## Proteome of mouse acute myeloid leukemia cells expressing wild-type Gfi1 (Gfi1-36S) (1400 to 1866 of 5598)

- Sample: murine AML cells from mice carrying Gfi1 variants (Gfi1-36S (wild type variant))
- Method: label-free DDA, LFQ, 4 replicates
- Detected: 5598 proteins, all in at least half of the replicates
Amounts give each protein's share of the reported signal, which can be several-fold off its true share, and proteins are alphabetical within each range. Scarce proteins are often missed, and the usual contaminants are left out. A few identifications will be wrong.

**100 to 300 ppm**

| gene | name |
| --- | --- |
| Aarsd1 | Alanyl-tRNA editing protein Aarsd1 |
| Abr | Active breakpoint cluster region-related protein |
| Ada | Adenosine deaminase |
| Adpgk | ADP-dependent glucokinase |
| Aip | AH receptor-interacting protein |
| Aldh3b1 | Aldehyde dehydrogenase family 3 member B1 |
| Anxa7 | Annexin A7 |
| Ap2a1 | AP-2 complex subunit alpha-1 |
| Ap2m1 | AP-2 complex subunit mu |
| Arap1 | Arf-GAP with Rho-GAP domain, ANK repeat and PH domain-containing protein 1 |
| Arf4 | ADP-ribosylation factor 4 |
| Arfgap2 | ADP-ribosylation factor GTPase-activating protein 2 |
| Arpc5l | Actin-related protein 2/3 complex subunit 5-like protein |
| Atad2 | ATPase family AAA domain-containing protein 2 |
| Atg7 | Ubiquitin-like modifier-activating enzyme ATG7 |
| Atp6v1g1 | V-type proton ATPase subunit G 1 |
| Bphl | Serine hydrolase BPHL |
| Btk | Tyrosine-protein kinase BTK |
| Calu | Calumenin |
| Cbl | E3 ubiquitin-protein ligase CBL |
| Cd180 | CD180 antigen |
| Chdh | Choline dehydrogenase, mitochondrial |
| Colgalt1 | Procollagen galactosyltransferase 1 |
| Cstf2 | Cleavage stimulation factor subunit 2 |
| Ctbp1 | C-terminal-binding protein 1 |
| Ctcf | Transcriptional repressor CTCF |
| Dad1 | Dolichyl-diphosphooligosaccharide--protein glycosyltransferase subunit DAD1 |
| Ddi2 | Protein DDI1 homolog 2 |
| Dlat | Dihydrolipoyllysine-residue acetyltransferase component of pyruvate dehydrogenase complex, mitochondrial |
| Dnajc9 | DnaJ homolog subfamily C member 9 |
| Dr1 | Protein Dr1 |
| Eci1 | Enoyl-CoA delta isomerase 1, mitochondrial |
| Elp1 | Elongator complex protein 1 |
| Ermp1 | Endoplasmic reticulum metallopeptidase 1 |
| Exosc10 | Exosome complex component 10 |
| Fis1 | Mitochondrial fission 1 protein |
| Fkbp2 | Peptidyl-prolyl cis-trans isomerase FKBP2 |
| Gar1 | H/ACA ribonucleoprotein complex subunit 1 |
| Glb1 | Beta-galactosidase |
| Gls | Glutaminase kidney isoform, mitochondrial |
| Glyr1 | Cytokine-like nuclear factor N-PAC |
| Gmppa | Mannose-1-phosphate guanylyltransferase regulatory subunit alpha |
| Gmpr2 | GMP reductase 2 |
| Gnb1 | Guanine nucleotide-binding protein G(I)/G(S)/G(T) subunit beta-1 |
| H6pd | GDH/6PGL endoplasmic bifunctional protein |
| Hpse | Heparanase |
| Ipo9 | Importin-9 |
| Isoc1 | Isochorismatase domain-containing protein 1 |
| Lamtor5 | Ragulator complex protein LAMTOR5 |
| Letm1 | Mitochondrial proton/calcium exchanger protein |
| Lsm8 | U6 snRNA-associated Sm-like protein LSm8 |
| Lyar | Cell growth-regulating nucleolar protein |
| Mapkapk3 | MAP kinase-activated protein kinase 3 |
| Mdc1 | Mediator of DNA damage checkpoint protein 1 |
| Metap1 | Methionine aminopeptidase 1 |
| Mpst | 3-mercaptopyruvate sulfurtransferase |
| Mtarc2 | Mitochondrial amidoxime reducing component 2 |
| Mtch2 | Mitochondrial carrier homolog 2 |
| Mtco1 | Cytochrome c oxidase subunit 1 |
| Myl12b/Myl9 | Myosin regulatory light chain 12B |
| Myo9b |  |
| Napsa | Napsin-A |
| Naxe | NAD(P)H-hydrate epimerase |
| Ndufa8 | NADH dehydrogenase [ubiquinone] 1 alpha subcomplex subunit 8 |
| Ndufs2 | NADH dehydrogenase [ubiquinone] iron-sulfur protein 2, mitochondrial |
| Ndufs3 | NADH dehydrogenase [ubiquinone] iron-sulfur protein 3, mitochondrial |
| Nfkb1 | Nuclear factor NF-kappa-B p105 subunit |
| Nherf1 | Na(+)/H(+) exchange regulatory cofactor NHE-RF1 |
| Nhsl2 | NHS-like protein 2 |
| Niban2 | Protein Niban 2 |
| Nmral1 | NmrA-like family domain-containing protein 1 |
| Nudt5 | ADP-sugar pyrophosphatase |
| Nup54 | Nuclear pore complex protein Nup54 |
| Nup62 | Nuclear pore glycoprotein p62 |
| Padi2 | Protein-arginine deiminase type-2 |
| Parp3 | Protein mono-ADP-ribosyltransferase PARP3 |
| Pc | Pyruvate carboxylase, mitochondrial |
| Pcca | Propionyl-CoA carboxylase alpha chain, mitochondrial |
| Pcyt1a | Choline-phosphate cytidylyltransferase A |
| Pdhb | Pyruvate dehydrogenase E1 component subunit beta, mitochondrial |
| Pdxk | Pyridoxal kinase |
| Pelp1 | Proline-, glutamic acid- and leucine-rich protein 1 |
| Pes1 | Pescadillo homolog |
| Pfkm | ATP-dependent 6-phosphofructokinase, muscle type |
| Pkn1 | Serine/threonine-protein kinase N1 |
| Pola1 | DNA polymerase alpha catalytic subunit |
| Pold2 | DNA polymerase delta subunit 2 |
| Prim2 | DNA primase large subunit |
| Prps1 | Ribose-phosphate pyrophosphokinase 1 |
| Pspc1 | Paraspeckle component 1 |
| Rab8a | Ras-related protein Rab-8A |
| Reep5 | Receptor expression-enhancing protein 5 |
| Rfc2 | Replication factor C subunit 2 |
| Rfc5 | Replication factor C subunit 5 |
| Ric8a | Chaperone Ric-8A |
| Ripk3 | Receptor-interacting serine/threonine-protein kinase 3 |
| Rpl22l1 | Ribosomal protein eL22-like 1 |
| Rpl37a | Large ribosomal subunit protein eL43 |
| Rps6ka5 | Ribosomal protein S6 kinase alpha-5 |
| Rtn3 | Reticulon-3 |
| Samsn1 | SAM domain-containing protein SAMSN-1 |
| Skic8 | Superkiller complex protein 8 |
| Srpk1 | SRSF protein kinase 1 |
| Stk10 | Serine/threonine-protein kinase 10 |
| Strn | Striatin |
| Tbc1d15 | TBC1 domain family member 15 |
| Tbl3 | Transducin beta-like protein 3 |
| Tial1 | Nucleolysin TIAR |
| Tiprl | TIP41-like protein |
| Tm9sf3 | Transmembrane 9 superfamily member 3 |
| Tmx3 | Protein disulfide-isomerase TMX3 |
| Tomm34 | Mitochondrial import receptor subunit TOM34 |
| Tpd52l2 | Tumor protein D54 |
| Tpp1 | Tripeptidyl-peptidase 1 |
| Trnt1 | CCA tRNA nucleotidyltransferase 1, mitochondrial |
| Txndc12 | Thioredoxin domain-containing protein 12 |
| Ubxn1 | UBX domain-containing protein 1 |
| Ufc1 | Ubiquitin-fold modifier-conjugating enzyme 1 |
| Unc93b1 | Protein unc-93 homolog B1 |
| Usp15 | Ubiquitin carboxyl-terminal hydrolase 15 |
| Vbp1 | Prefoldin subunit 3 |
| Vps26b | Vacuolar protein sorting-associated protein 26B |
| Wapl | Wings apart-like protein homolog |
| Wdr5 | WD repeat-containing protein 5 |

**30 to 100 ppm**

| gene | protein |
| --- | --- |
| Aacs | Acetoacetyl-CoA synthetase |
| Abi1 | Abl interactor 1 |
| Acaca | Acetyl-CoA carboxylase 1 |
| Acadm | Medium-chain specific acyl-CoA dehydrogenase, mitochondrial |
| Acat2 | Acetyl-CoA acetyltransferase, cytosolic |
| Acot7 | Cytosolic acyl coenzyme A thioester hydrolase |
| Acox3 | Peroxisomal acyl-coenzyme A oxidase 3 |
| Actn1 | Alpha-actinin-1 |
| Add1 | Alpha-adducin |
| Add3 | Gamma-adducin |
| Adi1 | Acireductone dioxygenase |
| Adnp | Activity-dependent neuroprotector homeobox protein |
| Ago2 | Protein argonaute-2 |
| Akap8 | A-kinase anchor protein 8 |
| Anxa4 | Annexin A4 |
| Ap3s1 | AP-3 complex subunit sigma-1 |
| Apbb1ip | Amyloid beta A4 precursor protein-binding family B member 1-interacting protein |
| Apmap | Adipocyte plasma membrane-associated protein |
| Apobec3 | DNA dC->dU-editing enzyme APOBEC-3 |
| Arglu1 | Arginine and glutamate-rich protein 1 |
| Arhgap15 | Rho GTPase-activating protein 15 |
| Arhgap25 | Rho GTPase-activating protein 25 |
| Arhgap30 | Rho GTPase-activating protein 30 |
| Arhgef7 | Rho guanine nucleotide exchange factor 7 |
| Arsb | Arylsulfatase B |
| As3mt | Arsenite methyltransferase |
| Aspscr1 | Tether containing UBX domain for GLUT4 |
| Atad1 | Outer mitochondrial transmembrane helix translocase |
| Atp13a1 | Endoplasmic reticulum transmembrane helix translocase |
| Atp2a1 | Sarcoplasmic/endoplasmic reticulum calcium ATPase 1 |
| Atp5pf | ATP synthase peripheral stalk subunit F6, mitochondrial |
| Atp6v1d | V-type proton ATPase subunit D |
| Atrx | Transcriptional regulator ATRX |
| Bcas2 | Pre-mRNA-splicing factor SPF27 |
| Bcl2l13 | Bcl-2-like protein 13 |
| Bola1 | BolA-like protein 1 |
| Bpnt1 | 3'(2'),5'-bisphosphate nucleotidase 1 |
| Brcc3 | Lys-63-specific deubiquitinase BRCC36 |
| Brix1 | Ribosome biogenesis protein BRX1 homolog |
| Cars1 | Cysteine--tRNA ligase, cytoplasmic |
| Cbx1 | Chromobox protein homolog 1 |
| Ccdc22 | Coiled-coil domain-containing protein 22 |
| Cd177 | CD177 antigen |
| Cd34 | Hematopoietic progenitor cell antigen CD34 |
| Cd93 | Complement component C1q receptor |
| Cdk2 | Cyclin-dependent kinase 2 |
| Cdkn2a | Cyclin-dependent kinase inhibitor 2A |
| Cdv3 | Protein CDV3 |
| Clic4 | Chloride intracellular channel protein 4 |
| Clip1 | CAP-Gly domain-containing linker protein 1 |
| Clns1a | Methylosome subunit pICln |
| Cluh | Clustered mitochondria protein homolog |
| Cnp | 2',3'-cyclic-nucleotide 3'-phosphodiesterase |
| Cnpy3 | Protein canopy homolog 3 |
| Cops3 | COP9 signalosome complex subunit 3 |
| Cops6 | COP9 signalosome complex subunit 6 |
| Cox17 | Cytochrome c oxidase copper chaperone |
| Cox7c | Cytochrome c oxidase subunit 7C, mitochondrial |
| Cpsf1 | Cleavage and polyadenylation specificity factor subunit 1 |
| Cpsf2 | Cleavage and polyadenylation specificity factor subunit 2 |
| Cpsf3 | Cleavage and polyadenylation specificity factor subunit 3 |
| Creg1 | Protein CREG1 |
| Crkl | Crk-like protein |
| Cstdc5 | Cystatin domain containing 5 |
| Cstf1 | Cleavage stimulation factor subunit 1 |
| Ctbp2 | C-terminal-binding protein 2 |
| Ctdp1 | RNA polymerase II subunit A C-terminal domain phosphatase |
| Ctnnbl1 | Beta-catenin-like protein 1 |
| Ctr9 | RNA polymerase-associated protein CTR9 homolog |
| Ctsh | Pro-cathepsin H |
| Cul3 | Cullin-3 |
| Cuta | Protein CutA |
| Cyb5a | Cytochrome b5 |
| Cyb5b | Cytochrome b5 type B |
| Dap | Death-associated protein 1 |
| Dcun1d1 | DCN1-like protein 1 |
| Def6 | Differentially expressed in FDCP 6 |
| Dgkz | Diacylglycerol kinase zeta |
| Dhdh | Trans-1,2-dihydrobenzene-1,2-diol dehydrogenase |
| Dhrs4 | Dehydrogenase/reductase SDR family member 4 |
| Dhx38 | Pre-mRNA-splicing factor ATP-dependent RNA helicase PRP16 |
| Diaph2 | Protein diaphanous homolog 2 |
| Dido1 | Death-inducer obliterator 1 |
| Dis3l2 | DIS3-like exonuclease 2 |
| Dnajc3 | DnaJ homolog subfamily C member 3 |
| Dnph1 | 5-hydroxymethyl-dUMP N-hydrolase |
| Dpf2 | Zinc finger protein ubi-d4 |
| Drg2 | Developmentally-regulated GTP-binding protein 2 |
| Ebp | 3-beta-hydroxysteroid-Delta(8),Delta(7)-isomerase |
| Eea1 | Early endosome antigen 1 |
| Eef1e1 | Eukaryotic translation elongation factor 1 epsilon-1 |
| Elac2 | Zinc phosphodiesterase ELAC protein 2 |
| Emd | Emerin |
| Eral1 | GTPase Era, mitochondrial |
| Erlin1 | Erlin-1 |
| Evi2b | Protein EVI2B |
| Exoc4 | Exocyst complex component 4 |
| Fam50a | Protein FAM50A |
| Fam98b | Protein FAM98B |
| Fbp1 | Fructose-1,6-bisphosphatase 1 |
| Fbxo22 | F-box only protein 22 |
| Fcgr2 | Low affinity immunoglobulin gamma Fc region receptor II |
| Fgd3 | FYVE, RhoGEF and PH domain-containing protein 3 |
| Fkbp5 | Peptidyl-prolyl cis-trans isomerase FKBP5 |
| Fkbp8 | Peptidyl-prolyl cis-trans isomerase FKBP8 |
| Flot1 | Flotillin-1 |
| Fmr1 | Fragile X messenger ribonucleoprotein 1 |
| Fn1 | Fibronectin |
| Frg1 | Protein FRG1 |
| Gabpa | GA-binding protein alpha chain |
| Gak | Cyclin-G-associated kinase |
| Gatad2a | Transcriptional repressor p66 alpha |
| Gatad2b | Transcriptional repressor p66-beta |
| Gdi1 | Rab GDP dissociation inhibitor alpha |
| Gemin5 | Gem-associated protein 5 |
| Gfm1 | Elongation factor G, mitochondrial |
| Gga1 | ADP-ribosylation factor-binding protein GGA1 |
| Ggh | Gamma-glutamyl hydrolase |
| Gid8 | Glucose-induced degradation protein 8 homolog |
| Glrx | Glutaredoxin-1 |
| Gm20425 |  |
| Gm2a | Ganglioside GM2 activator |
| Gmppb | Mannose-1-phosphate guanylyltransferase catalytic subunit beta |
| Gnai3 | Guanine nucleotide-binding protein G(i) subunit alpha-3 |
| Gnl3 | Guanine nucleotide-binding protein-like 3 |
| Gnpda1 | Glucosamine-6-phosphate deaminase 1 |
| Golga2 | Golgin subfamily A member 2 |
| Gorasp2 | Golgi reassembly-stacking protein 2 |
| Gps1 | COP9 signalosome complex subunit 1 |
| Gpx4 | Phospholipid hydroperoxide glutathione peroxidase GPX4 |
| Grhpr | Glyoxylate reductase/hydroxypyruvate reductase |
| Gyg1 | Glycogenin-1 |
| Gys1 | Glycogen [starch] synthase, muscle |
| Hdgfl2 | Hepatoma-derived growth factor-related protein 2 |
| Hectd1 | E3 ubiquitin-protein ligase HECTD1 |
| Hexim1 | Protein HEXIM1 |
| Hgs | Hepatocyte growth factor-regulated tyrosine kinase substrate |
| Hmbs | Porphobilinogen deaminase |
| Hmgcl | Hydroxymethylglutaryl-CoA lyase, mitochondrial |
| Hnrnpdl | Heterogeneous nuclear ribonucleoprotein D-like |
| Hnrnph2 | Heterogeneous nuclear ribonucleoprotein H2 |
| Htra2 | Serine protease HTRA2, mitochondrial |
| Ifrd2 | Interferon-related developmental regulator 2 |
| Ikbkb | Inhibitor of nuclear factor kappa-B kinase subunit beta |
| Impa2 | Inositol monophosphatase 2 |
| Ints1 | Integrator complex subunit 1 |
| Ipo4 | Importin-4 |
| Itpa | Inosine triphosphate pyrophosphatase |
| Ivd | Isovaleryl-CoA dehydrogenase, mitochondrial |
| Jpt1 | Jupiter microtubule associated homolog 1 |
| Kif15 | Kinesin-like protein KIF15 |
| Kpna1 | Importin subunit alpha-5 |
| Lamtor1 | Ragulator complex protein LAMTOR1 |
| Larp7 | La-related protein 7 |
| Lgals9 | Galectin-9 |
| Lig3 | DNA ligase 3 |
| Lims1 | LIM and senescent cell antigen-like-containing domain protein 1 |
| Lrch4 | Leucine-rich repeat and calponin homology domain-containing protein 4 |
| Luc7l3 | Luc7-like protein 3 |
| Mad2l1 | Mitotic spindle assembly checkpoint protein MAD2A |
| Man2a1 | Alpha-mannosidase 2 |
| Manba | Beta-mannosidase |
| Map1s | Microtubule-associated protein 1S |
| Mavs | Mitochondrial antiviral-signaling protein |
| Mlkl | Mixed lineage kinase domain-like protein |
| Mob1a/Mob1b | MOB kinase activator 1A |
| Morc3 | MORC family CW-type zinc finger protein 3 |
| Morf4l1 | Mortality factor 4-like protein 1 |
| Mpp1 | 55 kDa erythrocyte membrane protein |
| Mre11 | Double-strand break repair protein MRE11 |
| Mrto4 | mRNA turnover protein 4 homolog |
| Mtap | S-methyl-5'-thioadenosine phosphorylase |
| Myh14 | Myosin-14 |
| Myh2 | Myosin-2 |
| Myh8 | Myosin-8 |
| Myo5a | Unconventional myosin-Va |
| Naa50 | N-alpha-acetyltransferase 50 |
| Naglu | Alpha-N-acetylglucosaminidase |
| Naip2 | Baculoviral IAP repeat-containing protein 1b |
| Naxd | ATP-dependent (S)-NAD(P)H-hydrate dehydratase |
| Ncor1 | Nuclear receptor corepressor 1 |
| Ndrg1 | Protein NDRG1 |
| Ndufs6 | NADH dehydrogenase [ubiquinone] iron-sulfur protein 6, mitochondrial |
| Ndufv3 | NADH:ubiquinone oxidoreductase core subunit V3 |
| Nek9 | Serine/threonine-protein kinase Nek9 |
| Nhp2 | H/ACA ribonucleoprotein complex subunit 2 |
| Niban1 | Protein Niban 1 |
| Nipbl | Nipped-B-like protein |
| Nmi | N-myc-interactor |
| Nrbp1 | Nuclear receptor-binding protein |
| Nub1 | NEDD8 ultimate buster 1 |
| Nucb2 | Nucleobindin-2 |
| Nup58 | Nucleoporin p58/p45 |
| Nup85 | Nuclear pore complex protein Nup85 |
| Nxf1 | Nuclear RNA export factor 1 |
| Ogfr | Opioid growth factor receptor |
| Otud4 | OTU domain-containing protein 4 |
| Pafah1b3 | Platelet-activating factor acetylhydrolase IB subunit alpha1 |
| Pccb | Propionyl-CoA carboxylase beta chain, mitochondrial |
| Pcif1 | mRNA (2'-O-methyladenosine-N(6)-)-methyltransferase |
| Pcnp | PEST proteolytic signal-containing nuclear protein |
| Pcnt | Pericentrin |
| Pcyox1 | Prenylcysteine oxidase 1 |
| Pcyox1l | Prenylcysteine oxidase 1-like |
| Pdap1 | 28 kDa heat- and acid-stable phosphoprotein |
| Pdcd6 | Programmed cell death protein 6 |
| Pfdn1 | Prefoldin subunit 1 |
| Pfdn5 | Prefoldin subunit 5 |
| Pgm3 | Phosphoacetylglucosamine mutase |
| Phf20l1 | PHD finger protein 20-like protein 1 |
| Phf5a | PHD finger-like domain-containing protein 5A |
| Phpt1 | 14 kDa phosphohistidine phosphatase |
| Picalm | Phosphatidylinositol-binding clathrin assembly protein |
| Pigt | GPI-anchor transamidase component PIGT |
| Pin1 | Peptidyl-prolyl cis-trans isomerase NIMA-interacting 1 |
| Pla2g15 | Lysosomal phospholipase A and acyltransferase |
| Plekho2 | Pleckstrin homology domain-containing family O member 2 |
| Plpbp | Pyridoxal phosphate homeostasis protein |
| Pmm2 | Phosphomannomutase 2 |
| Polr2c | DNA-directed RNA polymerase II subunit RPB3 |
| Ppa2 | Inorganic pyrophosphatase 2, mitochondrial |
| Ppat | Amidophosphoribosyltransferase |
| Ppil1 | Peptidyl-prolyl cis-trans isomerase-like 1 |
| Ppp1cb | Serine/threonine-protein phosphatase PP1-beta catalytic subunit |
| Ppp1r21 | Protein phosphatase 1 regulatory subunit 21 |
| Ppp1r8 | Nuclear inhibitor of protein phosphatase 1 |
| Ppp2r5a | Serine/threonine-protein phosphatase 2A 56 kDa regulatory subunit alpha isoform |
| Ppp2r5d | Serine/threonine-protein phosphatase 2A 56 kDa regulatory subunit |
| Ppp3r1 | Calcineurin subunit B type 1 |
| Ppp4r3a | Serine/threonine-protein phosphatase 4 regulatory subunit 3A |
| Ppp5c | Serine/threonine-protein phosphatase 5 |
| Preb | Guanine nucleotide-exchange factor SEC12 |
| Prp4k | Serine/threonine-protein kinase PRP4 homolog |
| Prpf3 | U4/U6 small nuclear ribonucleoprotein Prp3 |
| Prpsap2 | Phosphoribosyl pyrophosphate synthase-associated protein 2 |
| Prrc1 | Protein PRRC1 |
| Psmd14 | 26S proteasome non-ATPase regulatory subunit 14 |
| Pstpip1 | Proline-serine-threonine phosphatase-interacting protein 1 |
| Pter | N-acetyltaurine hydrolase |
| Purb | Transcriptional regulator protein Pur-beta |
| Pwp1 | Periodic tryptophan protein 1 homolog |
| Pycr3 | Pyrroline-5-carboxylate reductase 3 |
| QNG1 | Queuosine 5'-phosphate N-glycosylase/hydrolase |
| Rab11fip1 | Rab11 family-interacting protein 1 |
| Rab1b | Ras-related protein Rab-1B |
| Rab21 | Ras-related protein Rab-21 |
| Rae1 | mRNA export factor |
| Rasal3 | RAS protein activator like-3 |
| Rbm10 | RNA-binding protein 10 |
| Rbm17 | Splicing factor 45 |
| Rela | Transcription factor p65 |
| Rfc1 | Replication factor C subunit 1 |
| Rfc3 | Replication factor C subunit 3 |
| Rnaseh2a | Ribonuclease H2 subunit A |
| Rnps1 | RNA-binding protein with serine-rich domain 1 |
| Rock2 | Rho-associated protein kinase 2 |
| Rpia | Ribose-5-phosphate isomerase |
| Rps6ka2 | Ribosomal protein S6 kinase alpha-2 |
| Rps6ka3 | Ribosomal protein S6 kinase alpha-3 |
| Rufy1 | RUN and FYVE domain-containing protein 1 |
| Sacm1l | Phosphatidylinositol-3-phosphatase SAC1 |
| Sar1b | Small COPII coat GTPase SAR1B |
| Sbds | Ribosome maturation protein SBDS |
| Scamp2 | Secretory carrier-associated membrane protein 2 |
| Scamp3 | Secretory carrier-associated membrane protein 3 |
| Sec16a | Protein transport protein Sec16A |
| Sec31b | Protein transport protein Sec31B |
| Sel1l | Protein sel-1 homolog 1 |
| Sephs1 | Selenide, water dikinase 1 |
| Septin6 | Septin-6 |
| Sfxn3 | Sideroflexin-3 |
| Sgpl1 | Sphingosine-1-phosphate lyase 1 |
| Sh3glb1 | Endophilin-B1 |
| Sh3kbp1 | SH3 domain-containing kinase-binding protein 1 |
| Sirpa | Tyrosine-protein phosphatase non-receptor type substrate 1 |
| Slc25a1 | Tricarboxylate transport protein, mitochondrial |
| Slc25a13 | Electrogenic aspartate/glutamate antiporter SLC25A13, mitochondrial |
| Smarcb1 | SWI/SNF-related matrix-associated actin-dependent regulator of chromatin subfamily B member 1 |
| Snrpf | Small nuclear ribonucleoprotein F |
| Snx18 | Sorting nexin-18 |
| Snx3 | Sorting nexin-3 |
| Snx6 | Sorting nexin-6 |
| Snx9 | Sorting nexin-9 |
| Sord | Sorbitol dehydrogenase |
| Srrm1 | Serine/arginine repetitive matrix protein 1 |
| Srsf11 | Serine and arginine-rich splicing factor 11 |
| Stoml2 | Stomatin-like protein 2, mitochondrial |
| Sumo1 | Small ubiquitin-related modifier 1 |
| Sypl1 | Synaptophysin-like protein 1 |
| Tars2 | Threonine--tRNA ligase, mitochondrial |
| Tbcb | Tubulin-folding cofactor B |
| Tfg | TFG protein |
| Tfip11 | Tuftelin-interacting protein 11 |
| Themis2 | Protein THEMIS2 |
| Thoc1 | THO complex subunit 1 |
| Thumpd3 | tRNA (guanine(6)-N(2))-methyltransferase THUMP3 |
| Timm44 | Mitochondrial import inner membrane translocase subunit TIM44 |
| Tmed2 | Transmembrane emp24 domain-containing protein 2 |
| Tmed5 | Transmembrane emp24 domain-containing protein 5 |
| Tmed7 | Transmembrane emp24 domain-containing protein 7 |
| Tmed9 | Transmembrane emp24 domain-containing protein 9 |
| Tmt1a | Methyltransferase like 7A1 |
| Tmx1 | Thioredoxin-related transmembrane protein 1 |
| Tnnt3 | Troponin T, fast skeletal muscle |
| Tns3 | Tensin-3 |
| Tomm40 | Mitochondrial import receptor subunit TOM40 homolog |
| Tpm1 | Tropomyosin alpha-1 chain |
| Tspo | Translocator protein |
| Tuba8 | Tubulin alpha-8 chain |
| Tubg1/Tubg2 | Tubulin gamma-1 chain |
| Txlna | Alpha-taxilin |
| Tyms | Thymidylate synthase |
| Ubap2 | Ubiquitin-associated protein 2 |
| Ube3a | Ubiquitin-protein ligase E3A |
| Ufl1 | E3 UFM1-protein ligase 1 |
| Unc13d | Protein unc-13 homolog D |
| Uqcrq | Cytochrome b-c1 complex subunit 8 |
| Urb1 | Nucleolar pre-ribosomal-associated protein 1 |
| Urod | Uroporphyrinogen decarboxylase |
| Usp39 | Ubiquitin carboxyl-terminal hydrolase 39 |
| Utp20 | Small subunit processome component 20 homolog |
| Vat1 | Synaptic vesicle membrane protein VAT-1 homolog |
| Vps11 | Vacuolar protein sorting-associated protein 11 homolog |
| Vps16 | Vacuolar protein sorting-associated protein 16 homolog |
| Vps25 | Vacuolar protein-sorting-associated protein 25 |
| Vps35l | VPS35 endosomal protein-sorting factor-like |
| Vta1 | Vacuolar protein sorting-associated protein VTA1 homolog |
| Washc2 | WASH complex subunit 2 |
| Wbp11 | WW domain-binding protein 11 |
| Wdhd1 | WD repeat and HMG-box DNA-binding protein 1 |
| Wdr18 | WD repeat-containing protein 18 |
| Wdr26 | WD repeat-containing protein 26 |
| Wdr77 | Methylosome protein WDR77 |
| Wipf1 | WAS/WASL-interacting protein family member 1 |
| Xab2 | Pre-mRNA-splicing factor SYF1 |
| Ylpm1 | YLP motif-containing protein 1 |
| Yy1 | Transcriptional repressor protein YY1 |
| Zc3h11a | Zinc finger CCCH domain-containing protein 11A |
| Zc3h4 | Zinc finger CCCH domain-containing protein 4 |
| Zmpste24 | CAAX prenyl protease 1 homolog |
| Zpr1 | Zinc finger protein ZPR1 |
| Zw10 | Centromere/kinetochore protein zw10 homolog |
| Zzef1 | Zinc finger ZZ-type and EF-hand domain-containing protein 1 |